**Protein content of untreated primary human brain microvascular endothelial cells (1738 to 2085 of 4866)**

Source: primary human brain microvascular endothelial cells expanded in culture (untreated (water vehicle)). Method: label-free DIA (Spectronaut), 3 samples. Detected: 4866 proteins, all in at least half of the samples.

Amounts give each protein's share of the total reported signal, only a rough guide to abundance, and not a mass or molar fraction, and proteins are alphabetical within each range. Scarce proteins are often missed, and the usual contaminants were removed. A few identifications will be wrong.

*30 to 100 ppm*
gene	description
AACS	Acetoacetyl-CoA synthetase
AAMDC	Mth938 domain-containing protein
AARSD1	Alanyl-tRNA editing protein Aarsd1
ABCC1	Multidrug resistance-associated protein 1
ABCD3	ATP-binding cassette sub-family D member 3
ABCF3	ATP-binding cassette sub-family F member 3
ACOT8	Acyl-coenzyme A thioesterase 8
ACP2	Lysosomal acid phosphatase
ADAM9	Disintegrin and metalloproteinase domain-containing protein 9
ADI1	Acireductone dioxygenase
AFDN	Afadin
AGFG1	Arf-GAP domain and FG repeat-containing protein 1
AGK	Acylglycerol kinase, mitochondrial
AIP	AH receptor-interacting protein
ALDH1B1	Aldehyde dehydrogenase X, mitochondrial
ANKFY1	Rabankyrin-5
ANKRD17	Ankyrin repeat domain-containing protein 17
ANP32E	Acidic leucine-rich nuclear phosphoprotein 32 family member E
AP3D1	AP-3 complex subunit delta-1
APLP2	Amyloid beta precursor like protein 2
APPL1	DCC-interacting protein 13-alpha
APPL2	DCC-interacting protein 13-beta
AQR	RNA helicase aquarius
ARFGAP1	ADP-ribosylation factor GTPase-activating protein 1
ARFGEF2	Brefeldin A-inhibited guanine nucleotide-exchange protein 2
ASAP1	Arf-GAP with SH3 domain, ANK repeat and PH domain-containing protein 1
ATP2B1	Plasma membrane calcium-transporting ATPase 1
ATP2B4	Plasma membrane calcium-transporting ATPase 4
ATP5E	
ATP6AP2	Renin receptor
ATP6V1E1	V-type proton ATPase subunit E 1
BCAT2	Branched-chain-amino-acid aminotransferase, mitochondrial
BCCIP	BRCA2 and CDKN1A-interacting protein
BICD2	Protein bicaudal D homolog 2
BLVRB	Flavin reductase (NADPH)
BPNT1	3'(2'),5'-bisphosphate nucleotidase 1
C1orf123	
C21orf33	
CAMK2D	Calcium/calmodulin-dependent protein kinase type II subunit delta
CBR3	Carbonyl reductase [NADPH] 3
CCDC12	Coiled-coil domain-containing protein 12
CCDC50	Coiled-coil domain-containing protein 50
CCDC6	Coiled-coil domain-containing protein 6
CD3EAP	
CD47	Leukocyte surface antigen CD47
CDK5RAP3	CDK5 regulatory subunit-associated protein 3
CEP290	Centrosomal protein of 290 kDa
CHERP	Calcium homeostasis endoplasmic reticulum protein
CISD2	CDGSH iron-sulfur domain-containing protein 2
CLINT1	Clathrin interactor 1
CLNS1A	Methylosome subunit pICln
CLPTM1	Putative lipid scramblase CLPTM1
CLU	Clusterin
COG5	Conserved oligomeric Golgi complex subunit 5
COPS3	COP9 signalosome complex subunit 3
COPS7A	COP9 signalosome complex subunit 7a
CPSF2	Cleavage and polyadenylation specificity factor subunit 2
CPSF3	Cleavage and polyadenylation specificity factor subunit 3
CSNK1A1	Casein kinase I isoform alpha
CSTF2	Cleavage stimulation factor subunit 2
CTGF	
CTNNBL1	Beta-catenin-like protein 1
CUL5	Cullin-5
CYP51A1	Lanosterol 14-alpha demethylase
CYR61	
DCTN4	Dynactin subunit 4
DCTPP1	dCTP pyrophosphatase 1
DDX27	Probable ATP-dependent RNA helicase DDX27
DDX47	Probable ATP-dependent RNA helicase DDX47
DDX58	
DENR	Density-regulated protein
DERA	Deoxyribose-phosphate aldolase
DERL1	Derlin-1
DFNA5	
DHX29	ATP-dependent RNA helicase DHX29
DIABLO	Diablo IAP-binding mitochondrial protein
DICER1	Endoribonuclease Dicer
DNAAF5	Dynein axonemal assembly factor 5
DNAJA3	DnaJ homolog subfamily A member 3, mitochondrial
DNASE2	Deoxyribonuclease-2-alpha
DNPEP	Aspartyl aminopeptidase
DNPH1	5-hydroxymethyl-dUMP N-hydrolase
DPP9	Dipeptidyl peptidase 9
DUSP3	Dual specificity protein phosphatase 3
EIF2B1	Translation initiation factor eIF2B subunit alpha
ELAC2	Zinc phosphodiesterase ELAC protein 2
ELOC	Elongin-C
ELP3	Elongator complex protein 3
EMC2	ER membrane protein complex subunit 2
EML3	Echinoderm microtubule-associated protein-like 3
ENAH	Protein enabled homolog
ENDOD1	Endonuclease domain-containing 1 protein
ENO2	Gamma-enolase
EPHB2	Ephrin type-B receptor 2
EPS15	Epidermal growth factor receptor substrate 15
ERC1	ELKS/Rab6-interacting/CAST family member 1
ERH	Enhancer of rudimentary homolog
EXOC2	Exocyst complex component 2
EXOC3	Exocyst complex component 3
EXOSC10	Exosome complex component 10
EXOSC6	Exosome complex component MTR3
FAHD1	Oxaloacetate tautomerase FAHD1, mitochondrial
FAHD2A	Oxaloacetate tautomerase FAHD2A, mitochondrial
FAM120B	Constitutive coactivator of peroxisome proliferator-activated receptor gamma
FCGRT	IgG receptor FcRn large subunit p51
FKBP2	Peptidyl-prolyl cis-trans isomerase FKBP2
FNDC3B	Fibronectin type III domain-containing protein 3B
FOCAD	Focadhesin
FOXK1	Forkhead box protein K1
FRYL	Protein furry homolog-like
FTO	Alpha-ketoglutarate-dependent dioxygenase FTO
FTSJ3	pre-rRNA 2'-O-ribose RNA methyltransferase FTSJ3
GAA	Lysosomal alpha-glucosidase
GALNT1	Polypeptide N-acetylgalactosaminyltransferase 1
GALNT7	N-acetylgalactosaminyltransferase 7
GIT2	ARF GTPase-activating protein GIT2
GLB1	Beta-galactosidase
GMFB	Glia maturation factor beta
GMPR2	GMP reductase 2
GNPDA2	Glucosamine-6-phosphate deaminase 2
GOLGA2	Golgin subfamily A member 2
GORASP2	Golgi reassembly-stacking protein 2
GRSF1	G-rich sequence factor 1
GSTM3	Glutathione S-transferase Mu 3
GULP1	PTB domain-containing engulfment adapter protein 1
HAT1	Histone acetyltransferase type B catalytic subunit
HEATR1	HEAT repeat-containing protein 1
HGH1	Protein HGH1 homolog
HK2	Hexokinase-2
HLA-B	HLA class I histocompatibility antigen, B alpha chain
HOMER3	Homer protein homolog 3
HOOK3	Protein Hook homolog 3
HS1BP3	HCLS1-binding protein 3
HSDL2	Hydroxysteroid dehydrogenase-like protein 2
HTRA1	Serine protease HTRA1
IL6ST	Interleukin-6 receptor subunit beta
ILKAP	Integrin-linked kinase-associated serine/threonine phosphatase 2C
ILVBL	2-hydroxyacyl-CoA lyase 2
IST1	IST1 homolog
ISYNA1	Inositol-3-phosphate synthase 1
ITPR1	Inositol 1,4,5-trisphosphate-gated calcium channel ITPR1
JAM3	Junctional adhesion molecule C
KYAT3	Kynurenine--oxoglutarate transaminase 3
LAMA4	Laminin subunit alpha-4
LANCL1	Glutathione S-transferase LANCL1
LIMK2	LIM domain kinase 2
LMAN2L	VIP36-like protein
LRRC8C	Volume-regulated anion channel subunit LRRC8C
LRRFIP1	Leucine-rich repeat flightless-interacting protein 1
LSG1	Large subunit GTPase 1 homolog
LSM6	U6 snRNA-associated Sm-like protein LSm6
LSM7	U6 snRNA-associated Sm-like protein LSm7
LYPLA2	Acyl-protein thioesterase 2
MAD2L1	Mitotic spindle assembly checkpoint protein MAD2A
MAP3K4	Mitogen-activated protein kinase kinase kinase 4
MAPK14	Mitogen-activated protein kinase 14
MARCKSL1	MARCKS-related protein
MCCC2	Methylcrotonoyl-CoA carboxylase beta chain, mitochondrial
MEMO1	Protein MEMO1
MET	Hepatocyte growth factor receptor
MGEA5	
MRPL11	Large ribosomal subunit protein uL11m
MRPL12	Large ribosomal subunit protein bL12m
MRPL13	Large ribosomal subunit protein uL13m
MRPL15	Large ribosomal subunit protein uL15m
MRPL19	Large ribosomal subunit protein bL19m
MRPL23	Large ribosomal subunit protein uL23m
MRPL4	Large ribosomal subunit protein uL4m
MRPL41	Large ribosomal subunit protein mL41
MRPL50	Large ribosomal subunit protein mL50
MRPL58	Large ribosomal subunit protein mL62
MRPS22	Small ribosomal subunit protein mS22
MSH2	DNA mismatch repair protein Msh2
MTPN	Myotrophin
MTR	Methionine synthase
MTX1	Metaxin-1
MVD	Diphosphomevalonate decarboxylase
NAA25	N-alpha-acetyltransferase 25, NatB auxiliary subunit
NAPRT	Nicotinate phosphoribosyltransferase
NCAPG	Condensin complex subunit 3
NDUFA2	NADH dehydrogenase [ubiquinone] 1 alpha subcomplex subunit 2
NDUFB9	NADH dehydrogenase [ubiquinone] 1 beta subcomplex subunit 9
NDUFC2	NADH dehydrogenase [ubiquinone] 1 subunit C2
NDUFS7	NADH dehydrogenase [ubiquinone] iron-sulfur protein 7, mitochondrial
NDUFS8	NADH dehydrogenase [ubiquinone] iron-sulfur protein 8, mitochondrial
NEDD8	Ubiquitin-like protein NEDD8
NFKB1	Nuclear factor NF-kappa-B p105 subunit
NIPSNAP1	Protein NipSnap homolog 1
NIT1	Deaminated glutathione amidase
NME3	Nucleoside diphosphate kinase 3
NOLC1	Nucleolar and coiled-body phosphoprotein 1
NOP2	28S rRNA (cytosine(4447)-C(5))-methyltransferase
NR2F2	COUP transcription factor 2
NUDT16	U8 snoRNA-decapping enzyme
NUP37	Nucleoporin Nup37
NUP50	Nuclear pore complex protein Nup50
NUP54	Nucleoporin p54
NUP85	Nuclear pore complex protein Nup85
NXF1	Nuclear RNA export factor 1
OGT	UDP-N-acetylglucosamine--peptide N-acetylglucosaminyltransferase 110 kDa subunit
OPTN	Optineurin
OSTF1	Osteoclast-stimulating factor 1
OVCA2	Esterase OVCA2
OXA1L	Mitochondrial inner membrane protein OXA1L
OXCT1	Succinyl-CoA:3-ketoacid coenzyme A transferase 1, mitochondrial
P3H4	Endoplasmic reticulum protein SC65
PACSIN3	Protein kinase C and casein kinase substrate in neurons protein 3
PALLD	Palladin
PARP9	Protein mono-ADP-ribosyltransferase PARP9
PBDC1	Protein PBDC1
PCYT2	Ethanolamine-phosphate cytidylyltransferase
PDE12	2',5'-phosphodiesterase 12
PDS5A	Sister chromatid cohesion protein PDS5 homolog A
PELP1	Proline-, glutamic acid- and leucine-rich protein 1
PFDN5	Prefoldin subunit 5
PICALM	Phosphatidylinositol-binding clathrin assembly protein
PKN2	Serine/threonine-protein kinase N2
PLP2	Proteolipid protein 2
PLS1	Plastin-1
PNPLA6	Patatin-like phospholipase domain-containing protein 6
POLDIP3	Polymerase delta-interacting protein 3
POLR1C	DNA-directed RNA polymerases I and III subunit RPAC1
PPAT	Amidophosphoribosyltransferase
PPID	Peptidyl-prolyl cis-trans isomerase D
PPP1R12A	Protein phosphatase 1 regulatory subunit 12A
PPP2R5D	Serine/threonine-protein phosphatase 2A 56 kDa regulatory subunit delta isoform
PPP4C	Serine/threonine-protein phosphatase 4 catalytic subunit
PPT1	Palmitoyl-protein thioesterase 1
PRAF2	PRA1 family protein 2
PRIM2	DNA primase large subunit
PRKAA1	5'-AMP-activated protein kinase catalytic subunit alpha-1
PRKRA	Interferon-inducible double-stranded RNA-dependent protein kinase activator A
PRPF3	U4/U6 small nuclear ribonucleoprotein Prp3
PRPF40A	Pre-mRNA-processing factor 40 homolog A
PRRC2A	Protein PRRC2A
PSME4	Proteasome activator complex subunit 4
PSMF1	Proteasome inhibitor PI31 subunit
PSMG2	Proteasome assembly chaperone 2
QDPR	Dihydropteridine reductase
RAB27A	Ras-related protein Rab-27A
RAB29	Ras-related protein Rab-7L1
RAB8A	Ras-related protein Rab-8A
RAB8B	Ras-related protein Rab-8B
RABGAP1	Rab GTPase-activating protein 1
RASA1	Ras GTPase-activating protein 1
RAVER1	Ribonucleoprotein PTB-binding 1
RBM10	
RBM12B	RNA-binding protein 12B
RBM17	Splicing factor 45
RFC2	Replication factor C subunit 2
RFC4	Replication factor C subunit 4
RHOB	Rho-related GTP-binding protein RhoB
RPL39/RPL39P5	Large ribosomal subunit protein eL39
RPL7L1	Ribosomal protein uL30-like
RPRD1B	Regulation of nuclear pre-mRNA domain-containing protein 1B
RPS6KA3	Ribosomal protein S6 kinase alpha-3
RRP9	U3 small nucleolar RNA-interacting protein 2
RTF1	RNA polymerase-associated protein RTF1 homolog
SACM1L	Phosphatidylinositol-3-phosphatase SAC1
SART1	U4/U6.U5 tri-snRNP-associated protein 1
SCAMP3	Secretory carrier-associated membrane protein 3
SCARB1	Scavenger receptor class B member 1
SCFD1	Sec1 family domain-containing protein 1
SEC24A	Protein transport protein Sec24A
SEC24B	Protein transport protein Sec24B
SEC62	Translocation protein SEC62
SERPINB1	Leukocyte elastase inhibitor
SH3BP4	SH3 domain-binding protein 4
SHC1	SHC-transforming protein 1
SKIV2L	
SLC16A1	Monocarboxylate transporter 1
SLC1A5	Neutral amino acid transporter B(0)
SLC29A1	Equilibrative nucleoside transporter 1
SMU1	WD40 repeat-containing protein SMU1
SNCA	Alpha-synuclein
SNRPC	U1 small nuclear ribonucleoprotein C
SNRPF	Small nuclear ribonucleoprotein F
SNRPGP15/SNRPG	Putative small nuclear ribonucleoprotein G-like protein 15
SNW1	SNW domain-containing protein 1
SP140L	Nuclear body protein SP140-like protein
SRBD1	S1 RNA-binding domain-containing protein 1
SRRM1	Serine/arginine repetitive matrix protein 1
SRSF10	Serine/arginine-rich splicing factor 10
SSR3	Translocon-associated protein subunit gamma
STAT5A	Signal transducer and activator of transcription 5A
STRBP	Spermatid perinuclear RNA-binding protein
STRN	Striatin
STRN3	Striatin-3
STUB1	E3 ubiquitin-protein ligase CHIP
SUN1	SUN domain-containing protein 1
SUPT5H	Transcription elongation factor SPT5
SYNM	Synemin
SYNPO	Synaptopodin
TACC1	Transforming acidic coiled-coil-containing protein 1
TANC1	Protein TANC1
TBC1D13	TBC1 domain family member 13
TBC1D15	TBC1 domain family member 15
TBC1D9B	TBC1 domain family member 9B
TBCC	Tubulin-specific chaperone C
TBL3	Transducin beta-like protein 3
THEM6	Protein THEM6
TIMM13	Mitochondrial import inner membrane translocase subunit Tim13
TIMM50	Mitochondrial import inner membrane translocase subunit TIM50
TMEM205	Transmembrane protein 205
TMEM214	Transmembrane protein 214
TNPO3	Transportin-3
TOLLIP	Toll-interacting protein
TOMM40	Mitochondrial import receptor subunit TOM40 homolog
TOR1AIP2	
TRIM21	E3 ubiquitin-protein ligase TRIM21
TRIP12	E3 ubiquitin-protein ligase TRIP12
TRIP6	Thyroid receptor-interacting protein 6
TRMT112	Multifunctional methyltransferase subunit TRM112-like protein
TRMT2A	tRNA (uracil-5-)-methyltransferase homolog A
TSG101	Tumor susceptibility gene 101 protein
TSPAN3	Tetraspanin-3
TTC37	
TUBG2	Tubulin gamma-2 chain
TUBGCP2	Gamma-tubulin complex component 2
TXNDC9	Thioredoxin domain-containing protein 9
UBASH3B	Ubiquitin-associated and SH3 domain-containing protein B
UBE2O	(E3-independent) E2 ubiquitin-conjugating enzyme
UBE2V2	Ubiquitin-conjugating enzyme E2 variant 2
UCHL3	Ubiquitin carboxyl-terminal hydrolase isozyme L3
UGGT2	UDP-glucose:glycoprotein glucosyltransferase 2
USP24	Ubiquitin carboxyl-terminal hydrolase 24
USP47	Ubiquitin carboxyl-terminal hydrolase 47
UTP20	Small subunit processome component 20 homolog
VAMP3	Vesicle-associated membrane protein 3
VPS11	Vacuolar protein sorting-associated protein 11 homolog
VPS16	Vacuolar protein sorting-associated protein 16 homolog
VPS18	Vacuolar protein sorting-associated protein 18 homolog
VPS45	Vacuolar protein sorting-associated protein 45
VPS4A	Vacuolar protein sorting-associated protein 4A
WASHC2A	WASH complex subunit 2A
WASHC4	WASH complex subunit 4
WASHC5	WASH complex subunit 5
WBP11	WW domain-binding protein 11
WBP2	WW domain-binding protein 2
WDR12	Ribosome biogenesis protein WDR12
WDR43	WD repeat-containing protein 43
WFS1	Wolframin
XPOT	Exportin-T
YARS2	Tyrosine--tRNA ligase, mitochondrial
YLPM1	YLP motif-containing protein 1
YTHDF2	YTH domain-containing family protein 2
ZNF326	DBIRD complex subunit ZNF326
ZPR1	Zinc finger protein ZPR1